Title: Proteome of mouse brain cortex after a saline injection into the skull [1-485 of 6311]

Wild-type mice received an injection of saline into the skull as the control for injections of SARS-CoV-2 spike S1 protein or of influenza hemagglutinin, and brain cortex was then collected. Proteins were extracted from formalin-fixed tissue and measured by label-free data-independent mass spectrometry.

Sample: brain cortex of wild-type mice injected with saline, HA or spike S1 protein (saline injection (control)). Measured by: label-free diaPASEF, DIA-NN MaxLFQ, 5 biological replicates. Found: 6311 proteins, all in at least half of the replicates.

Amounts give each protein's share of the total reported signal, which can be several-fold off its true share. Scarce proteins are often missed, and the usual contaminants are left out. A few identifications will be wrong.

1. Calm1/Calm2/Calm3 [7700 ppm]
2. H2ax [7700 ppm]
3. Ckb [6800 ppm]
4. Snap25 [5500 ppm]
5. Ppia [5400 ppm]
6. H2bc21 [5300 ppm]
7. Tuba4a [5300 ppm]
8. Tubb6/Tubb3 [5100 ppm]
9. Uqcrb [4900 ppm]
10. Sptan1 [4800 ppm]
11. Cox5a [4700 ppm]
12. Cfl1 [4600 ppm]
13. Nefl [4400 ppm]
14. Atp5f1b [4300 ppm]
15. Atp5pd [4300 ppm]
16. Ina [4300 ppm]
17. Tuba1a [4200 ppm]
18. Mtco2 [4200 ppm]
19. Atp5if1 [4100 ppm]
20. Cend1 [4100 ppm]
21. Actb/Actg1 [4100 ppm]
22. Nptn [3900 ppm]
23. Atp1b1 [3800 ppm]
24. Dpysl2 [3800 ppm]
25. Idh3a [3700 ppm]
26. Clta [3600 ppm]
27. Nefm [3600 ppm]
28. Gng2 [3600 ppm]
29. Gnao1 [3600 ppm]
30. Tubb4b/Tubb5/Tubb2a/… [3500 ppm]
31. Gna12/Gna13 [3300 ppm]
32. Dlat [3300 ppm]
33. Cyc1 [3200 ppm]
34. Tubb5 [3100 ppm]
35. H2bc7/H2bc14/H2bc3/… [3100 ppm]
36. Prdx6 [3000 ppm]
37. Atp1a3 [3000 ppm]
38. Mif [3000 ppm]
39. Vdac1 [3000 ppm]
40. Tubb2a/Tubb2b [2900 ppm]
41. Hspe1 [2900 ppm]
42. Hspa8 [2900 ppm]
43. Tuba3a/Tuba1a [2800 ppm]
44. Atp5f1a [2800 ppm]
45. Sptbn1 [2800 ppm]
46. Atp4a/Atp1a3/Atp1a2/… [2800 ppm]
47. Ncam1 [2700 ppm]
48. Cltb [2700 ppm]
49. Mdh1 [2700 ppm]
50. Gapdh [2700 ppm]
51. Atp5po [2700 ppm]
52. Rps27a [2700 ppm]
53. Ndufs4 [2600 ppm]
54. Vdac3 [2600 ppm]
55. Cplx2 [2600 ppm]
56. Ppp3r1 [2600 ppm]
57. Tpi1 [2600 ppm]
58. Pgrmc1 [2500 ppm]
59. Nsf [2500 ppm]
60. Ywhaz [2500 ppm]
61. Ndufab1 [2500 ppm]
62. Stx1b [2500 ppm]
63. Eef1a1/Eef1a2 [2500 ppm]
64. Cltc [2400 ppm]
65. Hnrnpa2b1 [2400 ppm]
66. Mbp [2400 ppm]
67. Aco2 [2300 ppm]
68. Uchl1 [2300 ppm]
69. Pebp1 [2300 ppm]
70. Dbn1 [2300 ppm]
71. Map1a [2300 ppm]
72. Glul [2300 ppm]
73. Aldoa [2200 ppm]
74. Sod1 [2200 ppm]
75. Actg2 [2200 ppm]
76. Uqcrc1 [2200 ppm]
77. Camk2a [2200 ppm]
78. Gnb1 [2200 ppm]
79. Pdha1 [2200 ppm]
80. Dnm1 [2200 ppm]
81. Cox4i1 [2200 ppm]
82. Cox6b1 [2100 ppm]
83. Tubb1/Tubb4b/Tubb5/… [2100 ppm]
84. Map6 [2100 ppm]
85. H4c1 [2100 ppm]
86. Ak1 [2100 ppm]
87. Cnp [2000 ppm]
88. Vsnl1 [2000 ppm]
89. Prdx5 [2000 ppm]
90. Ly6h [2000 ppm]
91. Stx1a [2000 ppm]
92. Tubb3 [2000 ppm]
93. Homer1 [1900 ppm]
94. Ntm [1900 ppm]
95. Atp1a1 [1900 ppm]
96. Myl12b/Myl9 [1900 ppm]
97. Atp5f1d [1900 ppm]
98. Cadm2 [1900 ppm]
99. Mapt [1900 ppm]
100. Marcks [1900 ppm]
101. Hspd1 [1900 ppm]
102. Bsg [1900 ppm]
103. Gng3 [1900 ppm]
104. Dlst [1900 ppm]
105. Opcml [1900 ppm]
106. Pdia3 [1800 ppm]
107. Hbb-b1/Hbb-b2 [1800 ppm]
108. Cox5b [1800 ppm]
109. Atp6v1a [1800 ppm]
110. Gng12 [1800 ppm]
111. Map2 [1800 ppm]
112. Rhob [1800 ppm]
113. Syt1 [1800 ppm]
114. Atp1a2 [1800 ppm]
115. Cycs [1700 ppm]
116. Sirpa [1700 ppm]
117. Slc3a2 [1700 ppm]
118. Basp1 [1700 ppm]
119. Uqcrfs1 [1700 ppm]
120. Napg [1700 ppm]
121. Ywhab [1700 ppm]
122. Stxbp1 [1700 ppm]
123. Dnm3 [1700 ppm]
124. Thy1 [1700 ppm]
125. Spag9 [1700 ppm]
126. Ckmt1 [1700 ppm]
127. Slc25a4 [1600 ppm]
128. Plp1 [1600 ppm]
129. Hpca [1600 ppm]
130. Chchd6 [1600 ppm]
131. Rhoc/Rhoa [1600 ppm]
132. H3-5/H3c1/H3c2/… [1600 ppm]
133. Txn [1500 ppm]
134. Hspa5 [1500 ppm]
135. Cntn1 [1500 ppm]
136. Vdac2 [1500 ppm]
137. Itpr1 [1500 ppm]
138. Negr1 [1500 ppm]
139. Omg [1500 ppm]
140. Septin7 [1500 ppm]
141. Pacsin1 [1500 ppm]
142. Actn3/Actn4/Actn1/… [1500 ppm]
143. Sptbn2 [1500 ppm]
144. Eno2 [1500 ppm]
145. Atp6v1b2 [1400 ppm]
146. Vapa [1400 ppm]
147. Dlg4 [1400 ppm]
148. Ppp3ca [1400 ppm]
149. Ndufv2 [1400 ppm]
150. Syn1 [1400 ppm]
151. Atp5pf [1400 ppm]
152. Stmn1 [1400 ppm]
153. Myl6 [1400 ppm]
154. Cisd1 [1400 ppm]
155. Hk1 [1400 ppm]
156. Gpm6a [1400 ppm]
157. Sdhb [1400 ppm]
158. Ndufb10 [1400 ppm]
159. Lin7a [1400 ppm]
160. Pkm [1400 ppm]
161. Cadm3 [1400 ppm]
162. Cox6c [1400 ppm]
163. Srsf3 [1400 ppm]
164. Hba [1300 ppm]
165. Slc25a5 [1300 ppm]
166. Actn4 [1300 ppm]
167. Tppp [1300 ppm]
168. Tubb4a [1300 ppm]
169. Atp6v1f [1300 ppm]
170. Ndufa7 [1300 ppm]
171. Gap43 [1300 ppm]
172. Atp6v1e1 [1300 ppm]
173. Tnr [1300 ppm]
174. Amph [1300 ppm]
175. Bcan [1300 ppm]
176. Sod2 [1300 ppm]
177. Hspa9 [1300 ppm]
178. Apoe [1200 ppm]
179. Ncald [1200 ppm]
180. Lsamp [1200 ppm]
181. Septin8 [1200 ppm]
182. Pgam1 [1200 ppm]
183. Ywhag [1200 ppm]
184. Hnrnpa3 [1200 ppm]
185. Mag [1200 ppm]
186. Dctn2 [1200 ppm]
187. Actn1 [1200 ppm]
188. Cyb5a [1200 ppm]
189. Hnrnpk [1200 ppm]
190. Nefh [1200 ppm]
191. Uqcrh [1200 ppm]
192. Cspg5 [1200 ppm]
193. Dnajc5 [1200 ppm]
194. Trim2 [1100 ppm]
195. Atp6v0a1 [1100 ppm]
196. Ube2v1/Ube2v2 [1100 ppm]
197. Slc1a2 [1100 ppm]
198. Immt [1100 ppm]
199. Atp5f1c [1100 ppm]
200. Tuba8 [1100 ppm]
201. Glo1 [1100 ppm]
202. Trap1 [1100 ppm]
203. Tagln3 [1100 ppm]
204. Eno1 [1100 ppm]
205. H2ac4/H2ac6/H2ac7/… [1100 ppm]
206. Palm [1100 ppm]
207. Vamp2 [1100 ppm]
208. Gfap [1100 ppm]
209. Syngap1 [1100 ppm]
210. Mdh2 [1100 ppm]
211. Ndufs6 [1100 ppm]
212. Cadm1 [1100 ppm]
213. Ldhb [1100 ppm]
214. Pdhb [1000 ppm]
215. Pura [1000 ppm]
216. C1qbp [1000 ppm]
217. Cd34 [1000 ppm]
218. Pgk1 [1000 ppm]
219. Ap1b1/Ap2b1 [1000 ppm]
220. Map1b [1000 ppm]
221. Nfasc [1000 ppm]
222. Snca [1000 ppm]
223. Hsp90b1 [1000 ppm]
224. Atp1b2 [1000 ppm]
225. Canx [1000 ppm]
226. Vapb [990 ppm]
227. Got2 [990 ppm]
228. Myh10 [980 ppm]
229. Sh3gl2 [980 ppm]
230. Tmod2 [980 ppm]
231. Glud1 [980 ppm]
232. Hk2/Hk1 [960 ppm]
233. Dnm1l [960 ppm]
234. Myo5a [950 ppm]
235. Hnrnpdl [950 ppm]
236. Atp2b1 [950 ppm]
237. Atp6v0d1 [950 ppm]
238. Arf2 [940 ppm]
239. Chchd3 [940 ppm]
240. Got1 [920 ppm]
241. Rtn3 [920 ppm]
242. Ncs1 [920 ppm]
243. Pgk2/Pgk1 [910 ppm]
244. Gatd3 [910 ppm]
245. Cbr1 [910 ppm]
246. Bsn [910 ppm]
247. Stip1 [900 ppm]
248. Septin5 [900 ppm]
249. Hint1 [890 ppm]
250. Dynlrb1 [890 ppm]
251. Ndrg2 [890 ppm]
252. Calr [890 ppm]
253. Dmtn [890 ppm]
254. Icam5 [880 ppm]
255. Matr3 [880 ppm]
256. Tom1l2 [870 ppm]
257. Atp5mf [870 ppm]
258. Ndufs1 [870 ppm]
259. Fxyd6 [870 ppm]
260. Hsp90ab1 [860 ppm]
261. Cd200 [850 ppm]
262. Mog [840 ppm]
263. Fabp5 [840 ppm]
264. Eif1/Eif1b [840 ppm]
265. Hmgb1 [840 ppm]
266. Tpm3 [830 ppm]
267. Ndufb1 [830 ppm]
268. H1-4 [810 ppm]
269. Hsph1 [800 ppm]
270. Ak5 [800 ppm]
271. Wasf1 [800 ppm]
272. Fh [800 ppm]
273. Rab3a [800 ppm]
274. Ndufs8 [790 ppm]
275. Vamp3/Vamp2 [770 ppm]
276. Prdx1 [760 ppm]
277. Skp1 [760 ppm]
278. Cs [760 ppm]
279. Atp6v1g2 [750 ppm]
280. Lmna [750 ppm]
281. Dync1h1 [750 ppm]
282. Rplp2 [740 ppm]
283. Dlgap4 [730 ppm]
284. Fus [720 ppm]
285. Gpi [720 ppm]
286. Sv2a [720 ppm]
287. Cox7a2 [720 ppm]
288. Ndufb2 [710 ppm]
289. Ywhae [710 ppm]
290. Banf1 [710 ppm]
291. Vcp [700 ppm]
292. Ndufb8 [700 ppm]
293. Gpr158 [700 ppm]
294. Syn2 [700 ppm]
295. Ndufa4 [700 ppm]
296. Napb [700 ppm]
297. Cyb5b [700 ppm]
298. Atp2b2 [690 ppm]
299. Lasp1 [690 ppm]
300. Cplx1 [690 ppm]
301. Plec [690 ppm]
302. Brk1 [690 ppm]
303. Rps21 [680 ppm]
304. Dbi [680 ppm]
305. Nras/Kras/Hras [670 ppm]
306. Sh3bgrl3 [670 ppm]
307. Pin1 [670 ppm]
308. Srcin1 [670 ppm]
309. Nme1 [660 ppm]
310. Synpo [660 ppm]
311. Syp [660 ppm]
312. Dld [660 ppm]
313. Ppp2r1a [650 ppm]
314. Bin1 [650 ppm]
315. Ogdh [650 ppm]
316. Nptxr [650 ppm]
317. Ndufa2 [650 ppm]
318. Sh3glb2 [650 ppm]
319. Kif2a [640 ppm]
320. Ptms [640 ppm]
321. Nrgn [640 ppm]
322. Camk2b [640 ppm]
323. Atp6v1d [630 ppm]
324. Hnrnpu [620 ppm]
325. Erc2 [620 ppm]
326. Cdc42 [620 ppm]
327. Gda [620 ppm]
328. Mapk1 [620 ppm]
329. Epb41l3 [610 ppm]
330. Eif5a [610 ppm]
331. Ddah1 [610 ppm]
332. Rph3a [610 ppm]
333. Septin3 [610 ppm]
334. Rab11b [610 ppm]
335. Pcp4 [610 ppm]
336. Prdx2 [600 ppm]
337. H1-2/H1-4 [590 ppm]
338. H1-0 [590 ppm]
339. Ndufb7 [590 ppm]
340. Hnrnph1/Hnrnph2 [590 ppm]
341. Timm13 [580 ppm]
342. Atp5me [580 ppm]
343. Kif5c [580 ppm]
344. Ywhah [570 ppm]
345. Myh9 [570 ppm]
346. Ppp1r9b [570 ppm]
347. Uqcrq [570 ppm]
348. Tufm [570 ppm]
349. Ppp2cb/Ppp2ca [560 ppm]
350. Pea15 [560 ppm]
351. Tpm3-rs7 [560 ppm]
352. Add1 [560 ppm]
353. Ndufa12 [560 ppm]
354. Ndrg3 [560 ppm]
355. Slc1a3 [550 ppm]
356. Ap2b1 [550 ppm]
357. Arpc3 [550 ppm]
358. Cadm4 [550 ppm]
359. Hpcal4 [550 ppm]
360. Baiap2 [540 ppm]
361. Cmpk1 [540 ppm]
362. Dpysl3 [530 ppm]
363. Sucla2 [530 ppm]
364. Capza2 [530 ppm]
365. Pfkm [530 ppm]
366. Abi2 [530 ppm]
367. Pcdh1 [530 ppm]
368. Ccny [530 ppm]
369. Alcam [520 ppm]
370. Ptprz1 [520 ppm]
371. Prkce [520 ppm]
372. Tsr2 [520 ppm]
373. Dnaja1 [520 ppm]
374. Psmc3 [520 ppm]
375. Crip2 [520 ppm]
376. Rps25 [520 ppm]
377. Atp6v1h [520 ppm]
378. Usp5 [520 ppm]
379. Atp6v1c1 [520 ppm]
380. Nrn1 [520 ppm]
381. Ank2 [520 ppm]
382. Ube2n [510 ppm]
383. Epb41l1 [510 ppm]
384. Ube2l3 [510 ppm]
385. Hsp90aa1 [510 ppm]
386. Cbarp [510 ppm]
387. Tomm70 [510 ppm]
388. Lynx1 [500 ppm]
389. Rps19 [500 ppm]
390. Lmnb1 [500 ppm]
391. Cracdl [500 ppm]
392. Sirt2 [500 ppm]
393. Asap1 [500 ppm]
394. Tubb2b [500 ppm]
395. Arf5 [500 ppm]
396. Ndufb4 [500 ppm]
397. Gng13 [490 ppm]
398. Ndufa8 [490 ppm]
399. Pafah1b2 [490 ppm]
400. Lin7c [490 ppm]
401. Phf24 [490 ppm]
402. S100b [490 ppm]
403. Hnrnpd [490 ppm]
404. Ndufs3 [490 ppm]
405. Bcas1 [490 ppm]
406. Pclo [480 ppm]
407. Lmnb2 [480 ppm]
408. Cdh2 [480 ppm]
409. L1cam [480 ppm]
410. Sh3gl1 [480 ppm]
411. Arpc5l [480 ppm]
412. Slc12a5 [480 ppm]
413. Rbmx [480 ppm]
414. Park7 [470 ppm]
415. Aldoc [470 ppm]
416. Scn2b [470 ppm]
417. Vcan [470 ppm]
418. Tkt [470 ppm]
419. Ywhaq [470 ppm]
420. Calb1 [470 ppm]
421. Ap2a1 [460 ppm]
422. Fabp3 [460 ppm]
423. Gphn [460 ppm]
424. Psmc4 [460 ppm]
425. Ndufa5 [460 ppm]
426. Fth1 [460 ppm]
427. Olfm1 [460 ppm]
428. Taldo1 [460 ppm]
429. Adam22 [450 ppm]
430. Eef1b [450 ppm]
431. Ndufa13 [450 ppm]
432. Ddx5 [450 ppm]
433. Anks1b [450 ppm]
434. Camk2g [450 ppm]
435. Pdhx [450 ppm]
436. Ctnna2 [450 ppm]
437. Suclg1 [450 ppm]
438. Ca2 [440 ppm]
439. Timm10 [440 ppm]
440. Nup85 [440 ppm]
441. Ptges3 [440 ppm]
442. Rap1a/Rap1b [440 ppm]
443. Pygb [440 ppm]
444. Acp1 [440 ppm]
445. Ndufv1 [440 ppm]
446. Khsrp [440 ppm]
447. Ndufc2 [440 ppm]
448. Igsf8 [440 ppm]
449. Npm1 [430 ppm]
450. Nherf1 [430 ppm]
451. Oxr1 [430 ppm]
452. Psap [430 ppm]
453. Mapre3 [420 ppm]
454. Hnrnpa1 [420 ppm]
455. Lrrc59 [420 ppm]
456. Aldh6a1 [420 ppm]
457. Dnajc6 [420 ppm]
458. Psmc1 [420 ppm]
459. Sdha [420 ppm]
460. Hspa4 [420 ppm]
461. Dlg2 [420 ppm]
462. Tceal5 [420 ppm]
463. Nptx1 [410 ppm]
464. M6pr [410 ppm]
465. Cacna2d1 [410 ppm]
466. Cct2 [410 ppm]
467. Rgs7 [410 ppm]
468. Scrn1 [410 ppm]
469. Rtn4 [410 ppm]
470. Shank2 [410 ppm]
471. Sorbs2 [410 ppm]
472. Gpd1l [410 ppm]
473. Rps12 [410 ppm]
474. Slc6a6 [410 ppm]
475. Calu [410 ppm]
476. Acat1 [410 ppm]
477. Rap1gds1 [410 ppm]
478. Ncdn [410 ppm]
479. Gng4 [410 ppm]
480. Efhd2 [410 ppm]
481. Grin2b [410 ppm]
482. Clu [410 ppm]
483. Vim [400 ppm]
484. Phb1 [400 ppm]
485. Pcmt1 [400 ppm]

Neuronal proteins dominate the top, including SNAP-25, neurofilaments, alpha-internexin, neuroplastin and CEND1, together with calmodulin, creatine kinase B and respiratory-chain subunits. Myelin proteins are not among the most abundant, consistent with cortical grey matter.